colgalt1, Procollagen galactosyltransferase 1, Danio rerio

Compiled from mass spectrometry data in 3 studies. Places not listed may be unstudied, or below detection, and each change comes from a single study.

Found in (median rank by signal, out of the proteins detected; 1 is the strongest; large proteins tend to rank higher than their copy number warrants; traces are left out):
• embryo; #2700 of 7700 (1 study)
• PAC2 cells; #3500 of 6400 (1 study)
• larval trunk; #3400 of 5700 (1 study)

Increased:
• day 14 (stationary phase) vs day 8 (exponential phase) [zebrafish PAC2 embryonic cell line cultured cells]: 1.5x (n=4)
• day 28 (late stationary phase) vs day 4 (early exponential phase) [zebrafish PAC2 embryonic cell line cultured cells]: 1.9x (n=3)
• day 18 (early stationary phase) vs day 7 (mid-exponential phase) [zebrafish PAC2 embryonic cell line cultured cells]: 1.6x (n=3)